## NDUFB5 (NADH dehydrogenase [ubiquinone] 1 beta subcomplex subunit 5, mitochondrial), Homo sapiens [O43674] (entries 1 to 248 of 746)

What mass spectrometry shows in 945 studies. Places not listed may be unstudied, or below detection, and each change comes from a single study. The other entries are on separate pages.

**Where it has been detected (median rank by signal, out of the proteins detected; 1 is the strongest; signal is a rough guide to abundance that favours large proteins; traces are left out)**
  left ventricle myocardium — rank 190 of 2700 (3 studies, 160 to 300)
  CA1 region of hippocampus — rank 330 of 5300 (1 study)
  right ventricle myocardium — rank 240 of 2600 (1 study)
  perirhinal cortex — rank 340 of 4900 (1 study)
  entorhinal cortex — rank 360 of 4800 (1 study)
  soleus muscle — rank 360 of 4700 (2 studies, 340 to 390)
  OV231 cells — rank 500 of 7200 (1 study)
  right atrial appendage — rank 380 of 3900 (1 study)
  interventricular septum — rank 440 of 5400 (1 study)
  myocardium — rank 320 of 2800 (1 study)
  left ventricle — rank 500 of 5000 (5 studies, 230 to 1100)
  PEO1 cells — rank 650 of 6300 (1 study)
  temporal cortex — rank 580 of 4800 (2 studies, 570 to 580)
  C3A cells — rank 520 of 3400 (1 study)
  heart — rank 470 of 2800 (5 studies, 220 to 960)
  substantia nigra — rank 650 of 5200 (1 study)
  colon goblet cells — rank 780 of 6800 (1 study)
  Purkinje cells — rank 560 of 3400 (1 study)
  CD4+ CAR-T cells — rank 700 of 5100 (1 study)
  skin organoid epidermis — rank 820 of 7100 (1 study)
  urinary bladder — rank 750 of 4600 (1 study)
  heart left ventricle — rank 630 of 3100 (5 studies, 470 to 900)
  skeletal muscle fibers — rank 530 of 2200 (7 studies, 250 to 960)
  prefrontal cortex — rank 820 of 5000 (2 studies, 460 to 1200)
  cerebral cortex — rank 870 of 5500 (5 studies, 710 to 3900)
  skin tumor — rank 980 of 6500 (1 study)
  KM12C cells — rank 1000 of 6800 (1 study)
  cardiac organoids — rank 890 of 5200 (2 studies, 790 to 1000)
  brainstem — rank 790 of 4000 (1 study)
  HepaRG cells — rank 600 of 2200 (2 studies, 530 to 660)
  pancreatic cancer cells — rank 1000 of 6300 (3 studies, 640 to 4600)
  bronchoalveolar lavage fluid — rank 880 of 4600 (1 study)
  skeletal muscle — rank 610 of 2200 (15 studies, middle half 450 to 830)
  stratum corneum — rank 790 of 3500 (1 study)
  IMR-90 cells — rank 1200 of 7500 (1 study)
  SK-HEP-1 cells — rank 820 of 3600 (1 study)
  muscle-tendon tissue — rank 760 of 3000 (1 study)
  OV81.2 cells — rank 1200 of 7200 (1 study)
  alveolar type 2 epithelial cells — rank 710 of 2600 (1 study)
  LGG275 astrocytoma cells — rank 1000 of 5300 (1 study)
  anterior lens capsule — rank 1100 of 5500 (1 study)
  induced hepatocytes — rank 1100 of 5900 (1 study)
  mobilized peripheral blood CD34+ cells — rank 1300 of 8300 (1 study)
  Merkel cell carcinoma xenograft tumor (Homo sapiens with Mus musculus) — rank 1500 of 11000 (1 study)
  LNCaP AI cells — rank 1200 of 6700 (1 study)
  primary hepatocytes — rank 1000 of 4900 (3 studies, 740 to 1300)
  premotor cortex — rank 920 of 3700 (1 study)
  proximal tubular epithelial cells — rank 1200 of 6400 (1 study)
  high-grade glioma — rank 1100 of 4600 (1 study)
  prostate cancer cells — rank 1300 of 7100 (3 studies, 690 to 2200)
  jejunal enterocytes — rank 1200 of 6200 (1 study)
  cerebellum — rank 960 of 3700 (5 studies, 780 to 1900)
  leukemic stem/progenitor cells — rank 1400 of 7800 (1 study)
  B-ALL cells — rank 670 of 1800 (1 study)
  kidney cortex — rank 1100 of 4600 (2 studies, 1000 to 1100)
  occipital artery — rank 1000 of 4200 (1 study)
  bile duct — rank 1100 of 4600 (1 study)
  transplanted colon organoids — rank 1100 of 4700 (1 study)
  pancreatic ductal adenocarcinoma xenograft (Homo sapiens with Mus musculus) — rank 880 of 2800 (1 study)
  N/TERT-1 keratinocytes — rank 1400 of 6900 (1 study)
  LS174T cells — rank 1300 of 6000 (1 study)
  left atrium — rank 1200 of 5300 (1 study)
  colon — rank 1100 of 4300 (7 studies, 570 to 2900)
  differentiated neural progenitor cells — rank 1300 of 5900 (1 study)
  telencephalic organoids — rank 1300 of 5900 (1 study)
  iPSC-derived dopaminergic neurons — rank 1600 of 8800 (1 study)
  right atrium — rank 1300 of 5200 (2 studies, 1200 to 1400)
  KM12SM cells — rank 1400 of 6700 (1 study)
  type 1 skeletal muscle fibers — rank 770 of 1900 (1 study)
  iPSC-derived microglia — rank 1500 of 6700 (2 studies, 1400 to 1600)
  QH cells — rank 1100 of 3500 (1 study)
  kidney tubulointerstitium — rank 1500 of 6800 (1 study)
  OVCAR-3 cells — rank 1700 of 8700 (2 studies, 480 to 2900)
  microglia — rank 1500 of 7200 (1 study)
  T-ALL cells — rank 1600 of 7500 (1 study)
  HPAF-II cells — rank 810 of 1900 (1 study)
  JeKo-1 cells — rank 1400 of 5500 (1 study)
  MCF10A cells — rank 1600 of 7200 (5 studies, 260 to 2800)
  nasal epithelium ALI culture — rank 1200 of 4300 (1 study)
  kidney — rank 1000 of 3200 (5 studies, 100 to 2700)
  KMS-34 cells — rank 1300 of 4700 (1 study)
  H460 cells — rank 1500 of 6500 (1 study)
  iPSC-derived cardiomyocytes — rank 1400 of 6000 (7 studies, 500 to 3600)
  CD8+ CAR-T cells — rank 1500 of 6400 (1 study)
  podocytes — rank 1000 of 2900 (1 study)
  BE(2)-C cells — rank 1400 of 5400 (2 studies, 1300 to 1500)
  neurons — rank 1400 of 5800 (1 study)
  Ishikawa cells — rank 1600 of 6800 (1 study)
  amygdala — rank 790 of 1700 (1 study)
  temporal artery — rank 1200 of 4200 (1 study)
  KM12 cells — rank 1600 of 6700 (1 study)
  T-47D cells — rank 1100 of 3600 (3 studies, 1000 to 1700)
  colon organoids — rank 1700 of 7500 (1 study)
  tumor pericytes — rank 1400 of 5600 (1 study)
  prostate cancer organoids — rank 1600 of 7100 (1 study)
  nasal epithelium ALI culture (Homo sapiens with Severe acute respiratory syndrome coronavirus 2) — rank 1300 of 4300 (1 study)
  AMO-1 cells — rank 1400 of 5300 (1 study)
  THP-1 macrophages — rank 1400 of 4900 (7 studies, 1200 to 3800)
  adipocytes — rank 1200 of 3700 (2 studies, 420 to 2000)
  liver spheroids — rank 1200 of 3700 (2 studies, 750 to 1700)
  valve interstitial cells — rank 1700 of 7600 (1 study)
  imBMEP-A cells — rank 1200 of 3500 (1 study)
  meningioma — rank 930 of 2100 (1 study)
  sperm — rank 1400 of 5000 (4 studies, 1000 to 3100)
  SW1990 cells — rank 1700 of 7000 (1 study)
  NB1 cells — rank 1800 of 8300 (2 studies, 1600 to 2100)
  NBL-S cells — rank 1300 of 3900 (1 study)
  liver metastasis — rank 1700 of 7000 (1 study)
  WM239A cells — rank 1700 of 7200 (1 study)
  PSN1 cells — rank 2000 of 8900 (1 study)
  BEAS-2B cells — rank 1500 of 5100 (2 studies, 960 to 2000)
  olfactory bulb — rank 1200 of 3300 (1 study)
  glioblastoma primary cells — rank 1200 of 3200 (1 study)
  gastric cancer cell lines — rank 1800 of 7500 (1 study)
  MM.1S cells — rank 1600 of 5400 (7 studies, 930 to 4200)
  MUTZ-3 cells — rank 1400 of 4200 (1 study)
  iPSC-derived cardioids — rank 1400 of 4600 (1 study)
  iPSC-derived cardiomyocyte differentiation culture — rank 1400 of 4400 (1 study)
  AML blasts — rank 1600 of 5800 (2 studies, 1300 to 1900)
  double-positive cells — rank 1600 of 5800 (1 study)
  HFF-1 cells — rank 1600 of 5400 (3 studies, 1300 to 2700)
  hippocampus — rank 1400 of 4100 (4 studies, 340 to 1900)
  frontal cortex — rank 1400 of 4100 (3 studies, 890 to 3300)
  iPSC-derived midbrain dopaminergic neurons — rank 1800 of 6800 (2 studies, 1500 to 2100)
  MCF7 and T47D cells — rank 1900 of 7400 (1 study)
  JHOC-5 cells — rank 1900 of 6900 (2 studies, 1500 to 2200)
  DKFZ-BT40 cells — rank 1700 of 5600 (1 study)
  A375R cells — rank 1700 of 5600 (1 study)
  lung — rank 2100 of 8800 (3 studies, 2000 to 3200)
  EA.hy926 cells — rank 2000 of 7900 (2 studies, 890 to 3100)
  OMM2.3 cells — rank 1300 of 3300 (1 study)
  patient-derived tumoroids — rank 1900 of 6600 (1 study)
  HepG2 cells — rank 1900 of 6700 (17 studies, middle half 1700 to 2400)
  SK-N-BE(2) cells — rank 1900 of 6600 (2 studies, 1600 to 2200)
  AML cells — rank 1800 of 6000 (3 studies, 1300 to 2000)
  hepatocytes — rank 1400 of 3500 (7 studies, 1100 to 2000)
  platelets — rank 1400 of 3500 (5 studies, 1300 to 2600)
  iPSC-derived macrophages — rank 1600 of 4500 (4 studies, 850 to 1900)
  brain — rank 1600 of 4900 (4 studies, 1300 to 2100)
  QBI-293 cells — rank 2000 of 7000 (1 study)
  thoracic aorta — rank 1900 of 6800 (1 study)
  rectal cancer — rank 1500 of 4000 (1 study)
  adrenal gland — rank 1900 of 6300 (3 studies, 660 to 2500)
  SNU-387 cells — rank 1900 of 6300 (2 studies, 1400 to 2400)
  cerebral organoids — rank 1800 of 5800 (6 studies, 1600 to 3700)
  hippocampal graft (Homo sapiens with Mus musculus) — rank 2100 of 7600 (1 study)
  SW620 cells — rank 2000 of 6800 (3 studies, 1600 to 2100)
  SK-N-BE(2) cells (Homo sapiens with Human alphaherpesvirus 3) — rank 1800 of 5600 (1 study)
  fibroblastic foci — rank 1200 of 2700 (1 study)
  amniotic fluid cells — rank 1200 of 2700 (1 study)
  limbal epithelial stem cells — rank 1600 of 4100 (1 study)
  white matter — rank 1500 of 3600 (3 studies, 1400 to 2300)
  pancreas — rank 1800 of 5400 (4 studies, 790 to 2500)
  liver — rank 1700 of 4800 (16 studies, middle half 1300 to 2000)
  MO3.13 cells — rank 990 of 1600 (1 study)
  coronary artery endothelial cells — rank 1500 of 3900 (2 studies, 1500 to 1600)
  RPMI-8226 cells — rank 1900 of 6200 (2 studies, 1600 to 2200)
  iPSC-derived astrocytes (Homo sapiens with JC polyomavirus) — rank 2100 of 7600 (1 study)
  SK-MEL-28 cells — rank 2000 of 7000 (2 studies, 2000 to 2100)
  NUGC-4 cells — rank 1200 of 2300 (1 study)
  iPSC-derived endothelial cells — rank 2000 of 6700 (1 study)
  MV4-11 cells — rank 2000 of 6300 (6 studies, 1400 to 3700)
  intervertebral disc — rank 920 of 1400 (1 study)
  LS180 cells — rank 2600 of 11000 (1 study)
  MEL202 R625G-DEG cells — rank 2200 of 7900 (1 study)
  ChiPS4 cells — rank 1600 of 3900 (1 study)
  SU.86.86 cells — rank 2200 of 7900 (1 study)
  bone marrow — rank 1600 of 3800 (2 studies, 1300 to 1800)
  CD4+ T cells — rank 2200 of 7700 (2 studies, 660 to 3800)
  SK-MEL-239 cells — rank 1700 of 4700 (1 study)
  honeycomb cyst airway — rank 1500 of 3500 (1 study)
  stem cell-derived cardiomyocyte aggregates — rank 1600 of 4000 (1 study)
  SaOS-2 cells — rank 1900 of 5400 (2 studies, 1800 to 2000)
  Ramos cells — rank 1900 of 5500 (4 studies, 1100 to 2800)
  germinal vesicle oocytes — rank 2000 of 6000 (1 study)
  iPSC-derived neurons — rank 2100 of 6900 (5 studies, 1800 to 4600)
  stem cell-derived cerebral organoids — rank 1900 of 5600 (1 study)
  pericytes — rank 2100 of 6500 (1 study)
  HEL cells — rank 1900 of 5500 (1 study)
  HEK293 Flp-In cells — rank 2400 of 8400 (1 study)
  SK-N-BE(2)-C cells — rank 1800 of 4700 (1 study)
  head and neck squamous cell carcinoma tumor — rank 2500 of 9200 (1 study)
  22Rv1 cells — rank 1900 of 5200 (7 studies, 1300 to 2300)
  colorectal adenoma — rank 1900 of 5200 (2 studies, 1700 to 2100)
  craniopharyngioma — rank 1600 of 3600 (1 study)
  jejunal mucosa — rank 2100 of 6400 (1 study)
  placental villi — rank 1500 of 3200 (1 study)
  monocyte-derived macrophages — rank 1900 of 5000 (8 studies, middle half 1400 to 2200)
  Huh7 cells — rank 2200 of 7300 (10 studies, middle half 1400 to 2500)
  intestinal organoid monolayers (Homo sapiens with microbial community) — rank 2100 of 6300 (1 study)
  HSMM-C3 cells — rank 1700 of 4100 (1 study)
  internal thoracic artery endothelial cells — rank 1500 of 3000 (1 study)
  left atrial appendage — rank 1200 of 2200 (1 study)
  induced neurons — rank 2300 of 7600 (3 studies, 1400 to 2900)
  mesenchymal stem cells — rank 1900 of 5100 (4 studies, 1200 to 4800)
  OVSAHO cells — rank 1900 of 5000 (1 study)
  A549 cells (Homo sapiens with Severe acute respiratory syndrome coronavirus 2) — rank 2100 of 6000 (2 studies, 1700 to 2500)
  diffuse intrinsic pontine glioma cells — rank 1600 of 3300 (1 study)
  KM12L4a cells — rank 2000 of 5600 (1 study)
  NCI-H1975 cells — rank 2400 of 7900 (1 study)
  BxPC-3 cells — rank 1600 of 3400 (2 studies)
  CD4+CCR6+ T cells — rank 1900 of 5000 (1 study)
  colorectal tumor — rank 1900 of 5100 (4 studies, 1800 to 2100)
  placental villi (Homo sapiens with Zika virus) — rank 1500 of 3200 (1 study)
  naive T cells — rank 2000 of 5400 (1 study)
  SK-BR-3 cells — rank 1800 of 4500 (2 studies, 1500 to 2100)
  SW480 cells — rank 2300 of 6900 (7 studies, 1400 to 4300)
  HL-60 cells — rank 2100 of 5700 (3 studies, 1900 to 2600)
  cultured cancer cells — rank 2500 of 8300 (1 study)
  A673 cells — rank 2100 of 5900 (2 studies, 1600 to 2600)
  type 2 skeletal muscle fibers — rank 1200 of 1900 (1 study)
  liver sinusoidal endothelial cells — rank 2300 of 6800 (1 study)
  NCI-H292 cells — rank 2100 of 6000 (1 study)
  U-87 MG cells — rank 2400 of 7900 (2 studies, 2200 to 2700)
  LUHMES cells — rank 1900 of 4700 (2 studies, 860 to 2900)
  Calu-3 cells — rank 2400 of 7400 (2 studies, 1900 to 2900)
  N/TERT keratinocytes — rank 1900 of 4700 (1 study)
  dorsolateral prefrontal cortex — rank 1500 of 2800 (1 study)
  myotubes — rank 1700 of 3700 (2 studies, 1100 to 2200)
  astrocytes (Homo sapiens with Severe acute respiratory syndrome coronavirus 2) — rank 2100 of 5600 (1 study)
  A1847 cells — rank 1800 of 4400 (1 study)
  neural stem cells — rank 2500 of 8400 (2 studies, 2400 to 2600)
  H1299 cells — rank 2400 of 7500 (2 studies, 2000 to 2900)
  exocrine pancreas — rank 2100 of 5800 (2 studies, 1300 to 2900)
  astrocytes (Homo sapiens with Human immunodeficiency virus 1 with Severe acute respiratory syndrome coronavirus 2) — rank 2100 of 5600 (1 study)
  HEK293 cells — rank 2300 of 6900 (33 studies, middle half 1900 to 2900)
  SeAx cells — rank 1700 of 3500 (1 study)
  A431 cells — rank 2500 of 7900 (3 studies, 1900 to 3000)
  colorectal cancer organoids — rank 2200 of 6300 (2 studies, 1600 to 2900)
  monocytes (Homo sapiens with Zika virus) — rank 1500 of 2800 (1 study)
  RH36 cells — rank 1800 of 4300 (1 study)
  AC16 cells — rank 2300 of 6500 (2 studies, 2000 to 2500)
  MEG-01 cells — rank 2400 of 7300 (2 studies, 1900 to 2900)
  pluripotent stem cells — rank 2100 of 5600 (1 study)
  HAP1 cells — rank 2400 of 7100 (10 studies, middle half 2100 to 2700)
  umbilical vein endothelial cells — rank 2100 of 5600 (4 studies, 1500 to 2300)
  urothelial tumor cells — rank 1700 of 3700 (1 study)
  BLM cells — rank 2500 of 7700 (1 study)
  SH-SY5Y cells — rank 2500 of 7500 (13 studies, middle half 2000 to 3300)
  trophectoderm-like cells — rank 2700 of 8600 (1 study)
  MCF-7 cells — rank 2200 of 5900 (21 studies, middle half 1900 to 2500)
  pancreatic duct-like organoids — rank 2100 of 5200 (2 studies, 1700 to 2400)
  glioma stem cells — rank 2600 of 8500 (2 studies, 1800 to 3500)
  bladder cancer cell lines — rank 2000 of 4900 (1 study)
  K562 cells — rank 2400 of 6900 (17 studies, middle half 1700 to 3300)
  pericytes (Homo sapiens with Human immunodeficiency virus 1 with Severe acute respiratory syndrome coronavirus 2) — rank 2300 of 6500 (1 study)
  occipital cortex — rank 1800 of 3800 (1 study)
  astrocytes — rank 2200 of 5600 (1 study)